## ITIH2 (Uncharacterized protein) in Cavia porcellus

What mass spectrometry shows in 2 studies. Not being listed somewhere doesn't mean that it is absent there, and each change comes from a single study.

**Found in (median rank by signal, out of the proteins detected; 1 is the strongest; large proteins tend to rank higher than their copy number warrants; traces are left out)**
choroid | rank 510 of 6700 (1 study)
cochlea | rank 280 of 1300 (1 study)
sclera | rank 920 of 6100 (1 study)